**Acinetobacter baumannii lepB (Signal peptidase I) [V5VCE2]**

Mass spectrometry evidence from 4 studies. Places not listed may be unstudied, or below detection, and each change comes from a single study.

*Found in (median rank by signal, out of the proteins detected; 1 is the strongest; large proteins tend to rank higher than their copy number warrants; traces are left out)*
cultured cells [no. 600 of 1800 (3 studies, 550 to 760)]

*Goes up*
lyophilized vs flash-frozen cell pellets before bead-beating, in cultured Acinetobacter baumannii multi-drug resistant environmental strain AB472 cells grown in LB broth: 3.1× (n=5)

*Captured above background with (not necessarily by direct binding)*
1x MIC photoaffinity probe with UV vs DMSO control without probe, in Acinetobacter baumannii ATCC 17978 cultures, streptavidin pull-downs after photoaffinity labelling: quantified only in 1x probe (n=4)
1x MIC photoaffinity probe with UV vs the same probe without UV, in Acinetobacter baumannii ATCC 17978 cultures, streptavidin pull-downs after photoaffinity labelling: quantified only in 1x probe (n=4)